PTS system lactose-specific EIICB component (lacE), Staphylococcus aureus

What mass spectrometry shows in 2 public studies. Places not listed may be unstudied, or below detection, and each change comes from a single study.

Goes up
  cells of Staphylococcus aureus USA300 LAC grown in TSB | 6 h vs 3 h of growth | 6.8× (n=4)
  cells of Staphylococcus aureus USA300 LAC grown in TSB | 16 h vs 3 h of growth | 14× (n=4)
  Staphylococcus aureus JE2 (MRSA) cultures grown on agar | growth in milk vs growth on BHI | 2.6× (n=5)
  Staphylococcus aureus JE2 (MRSA) cultures grown on agar | growth in milk vs growth on bovine serum | quantified only in Milk (n=5)